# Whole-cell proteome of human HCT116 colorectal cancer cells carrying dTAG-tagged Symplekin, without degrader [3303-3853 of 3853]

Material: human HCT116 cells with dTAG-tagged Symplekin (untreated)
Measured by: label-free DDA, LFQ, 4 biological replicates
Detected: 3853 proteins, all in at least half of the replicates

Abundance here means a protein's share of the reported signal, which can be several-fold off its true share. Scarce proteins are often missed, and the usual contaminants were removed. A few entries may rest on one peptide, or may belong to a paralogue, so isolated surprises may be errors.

3303. MAP2K7 | 24 ppm
3304. WDR70 | 24 ppm
3305. COG6 | 24 ppm
3306. FRY | 24 ppm
3307. GTF3C1 | 24 ppm
3308. BTAF1 | 24 ppm
3309. TNKS1BP1 | 24 ppm
3310. FAM241B | 24 ppm
3311. CD276 | 24 ppm
3312. EDRF1 | 24 ppm
3313. TAB1 | 24 ppm
3314. NMRAL1 | 24 ppm
3315. BARGIN/SH3BP1 | 24 ppm
3316. ZCRB1 | 24 ppm
3317. SQOR | 24 ppm
3318. UQCC4 | 24 ppm
3319. EVPL | 24 ppm
3320. NUP88 | 24 ppm
3321. ELOA | 24 ppm
3322. ORMDL3 | 24 ppm
3323. OSGEP | 24 ppm
3324. EXOC7 | 24 ppm
3325. CDC42EP4 | 24 ppm
3326. CKAP2 | 24 ppm
3327. NOL9 | 24 ppm
3328. DIDO1 | 24 ppm
3329. CHCHD2/CHCHD2P9 | 24 ppm
3330. HAUS6 | 24 ppm
3331. ZC3H7B | 24 ppm
3332. PKP2 | 24 ppm
3333. BUB1B | 23 ppm
3334. ABCB10 | 23 ppm
3335. KIF22 | 23 ppm
3336. GPA33 | 23 ppm
3337. IVD | 23 ppm
3338. PPP1R9B | 23 ppm
3339. SCLY | 23 ppm
3340. OSTF1 | 23 ppm
3341. ECD | 23 ppm
3342. NOPCHAP1 | 23 ppm
3343. PDXP | 23 ppm
3344. PRKCI | 23 ppm
3345. RBM42 | 23 ppm
3346. VPS16 | 23 ppm
3347. SDC4 | 23 ppm
3348. LIG3 | 23 ppm
3349. VPS33B | 23 ppm
3350. MAK16 | 23 ppm
3351. SEL1L | 23 ppm
3352. INTS7 | 23 ppm
3353. AFG2B | 23 ppm
3354. NUB1 | 23 ppm
3355. DIAPH3 | 23 ppm
3356. KITLG | 23 ppm
3357. RPIA | 23 ppm
3358. EIF2B1 | 23 ppm
3359. ARK2N | 23 ppm
3360. GINS2 | 23 ppm
3361. CHTF18 | 23 ppm
3362. ANKRD28 | 23 ppm
3363. LGALSL | 23 ppm
3364. CHMP3 | 23 ppm
3365. PIGS | 23 ppm
3366. ASAH1 | 23 ppm
3367. GIT2 | 23 ppm
3368. SRSF10/SRSF12 | 23 ppm
3369. EXOC5 | 23 ppm
3370. BMP2K | 23 ppm
3371. PDZD8 | 23 ppm
3372. GCC1 | 23 ppm
3373. RNASEH2A | 23 ppm
3374. TIPIN | 23 ppm
3375. PHC2 | 23 ppm
3376. APPL1 | 23 ppm
3377. FAR1 | 23 ppm
3378. CUSTOS | 22 ppm
3379. RBBP6 | 22 ppm
3380. XPNPEP3 | 22 ppm
3381. MED16 | 22 ppm
3382. WDR48 | 22 ppm
3383. UBR1 | 22 ppm
3384. YTHDF1 | 22 ppm
3385. SLC39A6 | 22 ppm
3386. ARRB1 | 22 ppm
3387. SLC27A2 | 22 ppm
3388. ANKLE2 | 22 ppm
3389. MRTFB | 22 ppm
3390. VRK2 | 22 ppm
3391. KEAP1 | 22 ppm
3392. GPATCH8 | 22 ppm
3393. SMTN | 22 ppm
3394. PIAS2/PIAS1 | 22 ppm
3395. GTPBP1 | 22 ppm
3396. SNTB2 | 22 ppm
3397. CTNNBIP1 | 22 ppm
3398. CCDC137 | 22 ppm
3399. WNK1 | 22 ppm
3400. MAP7D1 | 22 ppm
3401. GEMIN6 | 22 ppm
3402. CTCFL/CTCF | 22 ppm
3403. VMA22 | 22 ppm
3404. ERCC3 | 22 ppm
3405. AQR | 22 ppm
3406. C2orf76 | 22 ppm
3407. PRPF18 | 22 ppm
3408. UBE2Q1 | 22 ppm
3409. GLMN | 22 ppm
3410. STX18 | 22 ppm
3411. PALD1 | 22 ppm
3412. NMT2 | 22 ppm
3413. ARHGAP27 | 22 ppm
3414. UTP18 | 22 ppm
3415. CMSS1 | 22 ppm
3416. NHSL3 | 22 ppm
3417. PLEK2 | 22 ppm
3418. STXBP1 | 22 ppm
3419. TMX3 | 22 ppm
3420. DDAH2 | 22 ppm
3421. CHEK1 | 22 ppm
3422. NCBP3 | 22 ppm
3423. FYCO1 | 21 ppm
3424. VPS51 | 21 ppm
3425. IFT80/TRIM59 | 21 ppm
3426. DBR1 | 21 ppm
3427. LSM12 | 21 ppm
3428. L2HGDH | 21 ppm
3429. RIOK2 | 21 ppm
3430. TMED8 | 21 ppm
3431. BIRC6 | 21 ppm
3432. UACA | 21 ppm
3433. LRRC1 | 21 ppm
3434. VPS45 | 21 ppm
3435. ARRB2 | 21 ppm
3436. DHX40 | 21 ppm
3437. LARS2 | 21 ppm
3438. RSU1 | 21 ppm
3439. MORF4L2 | 21 ppm
3440. ATP6V1D | 21 ppm
3441. VANGL1 | 21 ppm
3442. NAA35 | 21 ppm
3443. ELMO3 | 21 ppm
3444. ASPSCR1 | 21 ppm
3445. CHMP7 | 21 ppm
3446. POLR3F | 21 ppm
3447. MT-ND2 | 21 ppm
3448. PAXBP1 | 21 ppm
3449. COG1 | 21 ppm
3450. TTC19 | 21 ppm
3451. NUMA1 | 21 ppm
3452. FANCD2 | 21 ppm
3453. POLR2M | 21 ppm
3454. EOGT | 21 ppm
3455. RBM6 | 21 ppm
3456. DUSP9 | 21 ppm
3457. POGLUT1 | 21 ppm
3458. NMNAT1 | 21 ppm
3459. OTUD7B/OTUD7A | 21 ppm
3460. SUN1 | 21 ppm
3461. PROSER2 | 21 ppm
3462. HAUS3 | 20 ppm
3463. TTC38 | 20 ppm
3464. DHRS1 | 20 ppm
3465. FOXK2 | 20 ppm
3466. CTDSPL2 | 20 ppm
3467. USP16 | 20 ppm
3468. ZNF512 | 20 ppm
3469. MMUT | 20 ppm
3470. VWA8 | 20 ppm
3471. TOR4A | 20 ppm
3472. ABRAXAS2 | 20 ppm
3473. ABCC4 | 20 ppm
3474. SPRY4 | 20 ppm
3475. ASB6 | 20 ppm
3476. ARAF | 20 ppm
3477. PAK1 | 20 ppm
3478. TWSG1 | 20 ppm
3479. KIAA1671 | 20 ppm
3480. S100A9 | 20 ppm
3481. HEATR6 | 20 ppm
3482. AURKB | 20 ppm
3483. KIAA2013 | 20 ppm
3484. TLE3 | 20 ppm
3485. THYN1 | 20 ppm
3486. IFRD2 | 20 ppm
3487. LUZP1 | 20 ppm
3488. PTDSS2 | 20 ppm
3489. MED24 | 20 ppm
3490. EARS2 | 20 ppm
3491. FHOD1 | 20 ppm
3492. HERC2 | 20 ppm
3493. UBAC2 | 20 ppm
3494. CRNKL1 | 20 ppm
3495. CCZ1B/CCZ1 | 20 ppm
3496. BRAP | 20 ppm
3497. POLR1F | 20 ppm
3498. GOLGA5 | 20 ppm
3499. IREB2 | 20 ppm
3500. NT5E | 20 ppm
3501. ATRX | 20 ppm
3502. RANBP6 | 20 ppm
3503. LRRC8E | 20 ppm
3504. GALM | 19 ppm
3505. FKBP15 | 19 ppm
3506. YTHDC2 | 19 ppm
3507. URGCP | 19 ppm
3508. CGGBP1 | 19 ppm
3509. MAN1B1 | 19 ppm
3510. TJP2 | 19 ppm
3511. VIRMA | 19 ppm
3512. SAAL1 | 19 ppm
3513. CARNMT1 | 19 ppm
3514. MCM3AP | 19 ppm
3515. ADA | 19 ppm
3516. ATP1A3 | 19 ppm
3517. CERT1 | 19 ppm
3518. DHX33 | 19 ppm
3519. HMMR | 19 ppm
3520. ZWINT | 19 ppm
3521. TTF2 | 19 ppm
3522. GFM2 | 19 ppm
3523. EPDR1 | 19 ppm
3524. CHTF8 | 19 ppm
3525. STX6 | 19 ppm
3526. CCS | 19 ppm
3527. SREK1 | 19 ppm
3528. PIK3C2A | 19 ppm
3529. MRPL51 | 19 ppm
3530. XPO4 | 19 ppm
3531. KIN | 19 ppm
3532. REEP4 | 19 ppm
3533. EXOSC1 | 19 ppm
3534. CCNH | 19 ppm
3535. TONSL | 19 ppm
3536. LMAN2L | 19 ppm
3537. UTP25 | 19 ppm
3538. MAN2A1 | 19 ppm
3539. ALKBH5 | 19 ppm
3540. MON2 | 19 ppm
3541. RAD50 | 19 ppm
3542. SELENOS | 19 ppm
3543. YIPF3 | 19 ppm
3544. CPA4 | 19 ppm
3545. DNAJC5 | 18 ppm
3546. RPAP2 | 18 ppm
3547. GTF2H4 | 18 ppm
3548. GSE1 | 18 ppm
3549. CLIP2 | 18 ppm
3550. TUBAL3 | 18 ppm
3551. EHMT2 | 18 ppm
3552. SKIC2 | 18 ppm
3553. PACS1 | 18 ppm
3554. TAF2 | 18 ppm
3555. STX8 | 18 ppm
3556. ID1 | 18 ppm
3557. SLAIN2 | 18 ppm
3558. EXOC4 | 18 ppm
3559. NUFIP1 | 18 ppm
3560. MYD88 | 18 ppm
3561. SHOC2 | 18 ppm
3562. CNOT6L/CNOT6 | 18 ppm
3563. NAA38 | 18 ppm
3564. ZDHHC13 | 18 ppm
3565. ORC3 | 18 ppm
3566. PDPK1/PDPK2P | 18 ppm
3567. TMEM209 | 18 ppm
3568. SDE2 | 18 ppm
3569. EXOSC8 | 18 ppm
3570. ACAP2 | 18 ppm
3571. NEPRO | 18 ppm
3572. TXN2 | 18 ppm
3573. CEP85 | 18 ppm
3574. CMAS | 18 ppm
3575. TDP2 | 18 ppm
3576. RRN3P2/RRN3 | 18 ppm
3577. RTF1 | 18 ppm
3578. SMIM20 | 18 ppm
3579. TBC1D2 | 18 ppm
3580. KIF20B | 17 ppm
3581. RP2 | 17 ppm
3582. PPP3CB | 17 ppm
3583. TNRC6A | 17 ppm
3584. INTS6 | 17 ppm
3585. DHX32 | 17 ppm
3586. RALBP1 | 17 ppm
3587. CNOT7 | 17 ppm
3588. MCRS1 | 17 ppm
3589. RAB3D | 17 ppm
3590. PPIE | 17 ppm
3591. PKN1 | 17 ppm
3592. NHP2 | 17 ppm
3593. SLC20A1 | 17 ppm
3594. EYA3 | 17 ppm
3595. KRI1 | 17 ppm
3596. SUZ12 | 17 ppm
3597. GCAT | 17 ppm
3598. DDB2 | 17 ppm
3599. ZNF598 | 17 ppm
3600. SCAF11 | 17 ppm
3601. SLC25A15 | 17 ppm
3602. CLIC3 | 17 ppm
3603. MIA2 | 17 ppm
3604. LARP1B | 17 ppm
3605. VPS13C | 17 ppm
3606. PTER | 17 ppm
3607. SLC4A2 | 17 ppm
3608. DNTTIP2 | 17 ppm
3609. BUB1 | 17 ppm
3610. COIL | 17 ppm
3611. ARHGEF12 | 17 ppm
3612. ZMAT2 | 17 ppm
3613. NOTCH2 | 17 ppm
3614. ZCCHC8 | 17 ppm
3615. MYO18A | 17 ppm
3616. NFYA | 17 ppm
3617. HIRIP3 | 17 ppm
3618. COPRS | 17 ppm
3619. FDFT1 | 17 ppm
3620. BABAM1 | 16 ppm
3621. MORC3 | 16 ppm
3622. SUMO3 | 16 ppm
3623. PIGU | 16 ppm
3624. LAMB3 | 16 ppm
3625. UPF3B | 16 ppm
3626. NAF1 | 16 ppm
3627. KLC4 | 16 ppm
3628. MAL2 | 16 ppm
3629. TCAF1 | 16 ppm
3630. KTI12 | 16 ppm
3631. TRIM21 | 16 ppm
3632. RANBP10 | 16 ppm
3633. TXNDC9 | 16 ppm
3634. RGPD5/RGPD8 | 16 ppm
3635. DUS3L | 16 ppm
3636. INTS4 | 16 ppm
3637. TPRN | 16 ppm
3638. CDKN2AIP | 16 ppm
3639. NSRP1 | 16 ppm
3640. FAHD2A/FAHD2B | 16 ppm
3641. ROMO1 | 16 ppm
3642. POLR2D | 16 ppm
3643. TNFRSF10B | 16 ppm
3644. FNTB | 16 ppm
3645. CC2D1A | 16 ppm
3646. ZBTB21 | 16 ppm
3647. BAD | 16 ppm
3648. LSS | 16 ppm
3649. ATG12 | 16 ppm
3650. WRAP53 | 16 ppm
3651. FOCAD | 16 ppm
3652. ISCU | 16 ppm
3653. POM121 | 16 ppm
3654. TRRAP | 16 ppm
3655. PHRF1 | 16 ppm
3656. INTS9 | 16 ppm
3657. ACBD5 | 15 ppm
3658. UNC93B1 | 15 ppm
3659. DHRS7B | 15 ppm
3660. RBFOX2 | 15 ppm
3661. OIP5 | 15 ppm
3662. PURA | 15 ppm
3663. EED | 15 ppm
3664. COG7 | 15 ppm
3665. SLTM | 15 ppm
3666. MED23 | 15 ppm
3667. FAM114A1 | 15 ppm
3668. CCDC134 | 15 ppm
3669. INTS8 | 15 ppm
3670. RPP38 | 15 ppm
3671. SCRN2 | 15 ppm
3672. IFI30 | 15 ppm
3673. ABCB7 | 15 ppm
3674. UBE2J2 | 15 ppm
3675. GIPC2 | 15 ppm
3676. TOR1B | 15 ppm
3677. NEDD4 | 15 ppm
3678. ASAP1/ASAP2 | 15 ppm
3679. RAB23 | 15 ppm
3680. RIPK2/CAMK4 | 15 ppm
3681. INPP5F | 15 ppm
3682. NUDT16/NUDT16L1 | 15 ppm
3683. RPS6KA3 | 15 ppm
3684. FBXO22 | 14 ppm
3685. PALS2 | 14 ppm
3686. ARIH2 | 14 ppm
3687. NBAS | 14 ppm
3688. HACD2 | 14 ppm
3689. TRIAP1 | 14 ppm
3690. FAM177A1 | 14 ppm
3691. RAP1A | 14 ppm
3692. EFR3A | 14 ppm
3693. TMEM184C | 14 ppm
3694. USP24 | 14 ppm
3695. DOCK1 | 14 ppm
3696. TP53BP1 | 14 ppm
3697. MAP3K20 | 14 ppm
3698. GRIPAP1 | 14 ppm
3699. RABEP1 | 14 ppm
3700. VPS26C | 14 ppm
3701. STAU2 | 14 ppm
3702. TMEM161A | 14 ppm
3703. SLC35A4 | 14 ppm
3704. GRPEL2 | 14 ppm
3705. SBNO1 | 14 ppm
3706. SRBD1 | 14 ppm
3707. SLC35E1 | 14 ppm
3708. PBRM1 | 14 ppm
3709. DUSP23 | 14 ppm
3710. CHCHD1 | 14 ppm
3711. TXNL4A | 14 ppm
3712. OCIAD2 | 14 ppm
3713. DPYSL5 | 14 ppm
3714. ERBB3 | 14 ppm
3715. ATR | 14 ppm
3716. AGAP3 | 13 ppm
3717. CDCA5 | 13 ppm
3718. DCAF16 | 13 ppm
3719. BDH1 | 13 ppm
3720. DPF2 | 13 ppm
3721. POLR3B | 13 ppm
3722. TRIO | 13 ppm
3723. PIP4K2A | 13 ppm
3724. CTPS2 | 13 ppm
3725. CBR1/CBR3 | 13 ppm
3726. CDK5RAP1 | 13 ppm
3727. NVL | 13 ppm
3728. SSH3 | 13 ppm
3729. R3HCC1 | 13 ppm
3730. BIRC5 | 13 ppm
3731. LCMT1 | 13 ppm
3732. WASHC5 | 13 ppm
3733. ELP6 | 13 ppm
3734. ELOVL7 | 13 ppm
3735. GALNT1 | 13 ppm
3736. ZGPAT | 13 ppm
3737. USP13 | 13 ppm
3738. ZYG11B | 13 ppm
3739. SRFBP1 | 13 ppm
3740. ELP4 | 13 ppm
3741. PHAX | 13 ppm
3742. MKRN2 | 13 ppm
3743. MED4 | 13 ppm
3744. RBM5 | 13 ppm
3745. KIF1C | 12 ppm
3746. CAMSAP1 | 12 ppm
3747. HAUS8 | 12 ppm
3748. POLR3G | 12 ppm
3749. FAS | 12 ppm
3750. NEK9 | 12 ppm
3751. EPB41 | 12 ppm
3752. HSCB | 12 ppm
3753. STXBP3 | 12 ppm
3754. INPP5K | 12 ppm
3755. SPECC1L | 12 ppm
3756. NEDD8 | 12 ppm
3757. TP53I11 | 12 ppm
3758. TPBG | 12 ppm
3759. NAB2/NAB1 | 12 ppm
3760. ARMCX3 | 12 ppm
3761. PCF11 | 12 ppm
3762. H2AC20/H2AC18 | 12 ppm
3763. SLC25A19 | 12 ppm
3764. ARMC8 | 12 ppm
3765. ARHGAP35 | 12 ppm
3766. ARHGEF10 | 12 ppm
3767. DGAT1 | 12 ppm
3768. MCAM | 12 ppm
3769. RPL7L1 | 12 ppm
3770. PCCB | 12 ppm
3771. PPCDC | 11 ppm
3772. UBE2J1 | 11 ppm
3773. PRKAG2 | 11 ppm
3774. PARG | 11 ppm
3775. POFUT2 | 11 ppm
3776. EIF2AK4 | 11 ppm
3777. LPCAT2 | 11 ppm
3778. TRMT2A | 11 ppm
3779. SNX8 | 11 ppm
3780. TTI2 | 11 ppm
3781. SLC12A7 | 11 ppm
3782. WLS | 11 ppm
3783. NSMCE2 | 11 ppm
3784. CYP4F3/CYP4F2/CYP4F12/… | 11 ppm
3785. KHDC4 | 11 ppm
3786. LGMN | 11 ppm
3787. B4GALT1 | 11 ppm
3788. UTP15 | 11 ppm
3789. DNAJB14 | 11 ppm
3790. RNF213 | 11 ppm
3791. ATP6V0A2 | 11 ppm
3792. RIF1 | 11 ppm
3793. TRIM24 | 11 ppm
3794. DPH1 | 11 ppm
3795. NEDD1 | 11 ppm
3796. MCCC2 | 11 ppm
3797. PVR | 11 ppm
3798. ALKBH2 | 11 ppm
3799. SAPCD2 | 11 ppm
3800. MICAL1 | 11 ppm
3801. ABT1 | 11 ppm
3802. AKT2 | 11 ppm
3803. SIAE | 10 ppm
3804. SAMD1 | 10 ppm
3805. MRE11 | 10 ppm
3806. XRN1 | 10 ppm
3807. SINHCAF | 10 ppm
3808. CLP1 | 10 ppm
3809. APOOL | 10 ppm
3810. EGLN1/EGLN3 | 10 ppm
3811. REXO4 | 10 ppm
3812. GTF2H1 | 10 ppm
3813. TTC5 | 10 ppm
3814. VIPAS39 | 10 ppm
3815. ALDH6A1 | 10 ppm
3816. DHX57 | 10 ppm
3817. RPP25L | 10 ppm
3818. EPB41L5 | 9.7 ppm
3819. MRS2 | 9.6 ppm
3820. FBH1 | 9.6 ppm
3821. MEN1 | 9.4 ppm
3822. NDUFAF5 | 9.4 ppm
3823. ADAM15 | 9.4 ppm
3824. TUT7 | 9.3 ppm
3825. HAUS2 | 9.3 ppm
3826. PTPN6 | 9.3 ppm
3827. LPCAT4 | 9.2 ppm
3828. REPIN1 | 9 ppm
3829. ARMH3 | 8.8 ppm
3830. TTC12 | 8.7 ppm
3831. DNAJA4 | 8.6 ppm
3832. AKAP11 | 8.5 ppm
3833. PEX5 | 8.5 ppm
3834. ATPAF1 | 8.4 ppm
3835. CINP | 8.3 ppm
3836. AP4S1 | 8.2 ppm
3837. RCL1 | 8.2 ppm
3838. TRAPPC1 | 8.1 ppm
3839. OSBPL6 | 8 ppm
3840. YAE1 | 8 ppm
3841. QRSL1 | 7.8 ppm
3842. SMIM15 | 7.8 ppm
3843. ASB3 | 7.5 ppm
3844. ESRP2 | 7.1 ppm
3845. MACROH2A1 | 6.9 ppm
3846. USP47 | 6.8 ppm
3847. RMND5A | 6.7 ppm
3848. PIK3CA | 6.2 ppm
3849. LSM5 | 6 ppm
3850. PLAU | 5.5 ppm
3851. SLC39A7 | 4 ppm
3852. KIF14 | 3.4 ppm
3853. GRINA | 2.7 ppm